# pdk-1 – 3-phosphoinositide-dependent protein kinase 1 in Caenorhabditis elegans

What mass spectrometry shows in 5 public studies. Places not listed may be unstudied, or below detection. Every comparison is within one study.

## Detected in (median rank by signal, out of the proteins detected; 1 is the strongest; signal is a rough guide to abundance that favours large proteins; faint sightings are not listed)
- dauer larva | rank 1500 of 3100 (1 study)
- whole organism | rank 3400 of 5300 (1 study)

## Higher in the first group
- insoluble protein aggregates from Caenorhabditis elegans; day 6 vs day 0, wild type: 1.9× (n=3)
- insoluble fraction of lysate from non-synchronized hsp-17 deletion Caenorhabditis elegans heated at 37 °C; added Hsp16.2 vs no added chaperone: 2.7× (n=4)
- whole adult Caenorhabditis elegans worms fed E. coli HT115; adult day 12 vs adult day 2, both control RNAi: 2.1× (n=5)

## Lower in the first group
- whole daf-2(e1370) mutant Caenorhabditis elegans larvae; L3 larvae (exiting dauer) vs dauer larvae: 7.2× (n=3)
- young adult Caenorhabditis elegans worms; vhl-1(ok161) mutant vs wild type: 2.8× (n=3)